# Pgm2l1 – Phosphoglucomutase 2-like 1 in Rattus norvegicus

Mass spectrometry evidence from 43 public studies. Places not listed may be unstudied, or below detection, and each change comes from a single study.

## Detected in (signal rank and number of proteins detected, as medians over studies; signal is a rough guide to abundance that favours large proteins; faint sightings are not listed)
- spermatids — rank 360 of 4200 (1 study)
- spermatocytes — rank 440 of 4300 (1 study)
- medial prefrontal cortex — rank 560 of 4500 (1 study)
- frontal cortex — rank 660 of 5800 (2 studies, 290 to 1000)
- hippocampus — rank 620 of 4200 (10 studies, middle half 530 to 920)
- trigeminal ganglion — rank 720 of 4800 (1 study)
- brain — rank 610 of 3300 (5 studies, 420 to 1800)
- medial amygdala — rank 870 of 4500 (1 study)
- cultured neuronal cells — rank 1200 of 6300 (1 study)
- neocortex — rank 840 of 3300 (1 study)
- nucleus accumbens — rank 1100 of 5900 (2 studies, 510 to 1800)
- testis — rank 1000 of 4400 (2 studies, 720 to 1300)
- cortical neurons — rank 910 of 3300 (2 studies, 730 to 1100)
- cerebral cortex — rank 1000 of 3900 (1 study)
- Sertoli cells — rank 1100 of 4400 (1 study)
- PC12 cells — rank 1100 of 3700 (2 studies, 490 to 1700)
- prostate — rank 1400 of 3900 (1 study)
- lung — rank 2100 of 7600 (2 studies, 1800 to 2400)
- neurointermediate lobe of pituitary — rank 2100 of 7400 (2 studies)
- thymus — rank 1600 of 3800 (1 study)
- visual cortex — rank 1300 of 1900 (1 study)
- spinal cord — rank 2700 of 6700 (2 studies, 2500 to 2900)
- cerebellar white matter — rank 2600 of 4900 (1 study)
- NR8383 cells — rank 3200 of 6000 (1 study)
- cerebellum molecular layer — rank 2900 of 5100 (1 study)
- INS-1E cells — rank 4400 of 10000 (1 study)
- heart primordium — rank 3900 of 7200 (1 study)
- right atrium — rank 3600 of 5700 (1 study)
- primitive heart tube — rank 4200 of 7100 (1 study)
- left atrium — rank 3800 of 5600 (1 study)

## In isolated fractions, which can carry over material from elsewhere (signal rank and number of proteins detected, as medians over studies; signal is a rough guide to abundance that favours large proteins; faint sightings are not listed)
- frontal cortex, synaptosomes — rank 440 of 6700 (1 study)
- cultured neuronal cells, culture medium — rank 600 of 2900 (1 study)

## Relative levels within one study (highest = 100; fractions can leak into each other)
- testis 100, lung 38
- fractions of INS-1E cells: cytoplasm 100, whole 35, membranes 3

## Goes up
- doxorubicin vs saline — hearts of young Sprague-Dawley rats, males and females pooled — 9.2-fold (n=6)

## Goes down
- 3 days of differentiation vs undifferentiated myoblasts — membrane-enriched fraction of rat L6 myoblast cell line differentiated into myotubes — 1.7-fold (n=3)
- 7-day myotubes vs undifferentiated myoblasts — membrane-enriched fraction of rat L6 myoblast cell line differentiated into myotubes — 1.9-fold (n=3)

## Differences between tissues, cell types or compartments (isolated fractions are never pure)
- brain vs liver — Rattus norvegicus — quantified only in brain (n=3)
- cytoplasm vs total lysate — Rattus norvegicus INS-1E cells — 2.3-fold higher (n=3)
- membrane fraction vs total lysate — Rattus norvegicus INS-1E cells — 14-fold lower (n=3)
- nucleus vs total lysate — Rattus norvegicus INS-1E cells — quantified only in total (n=3)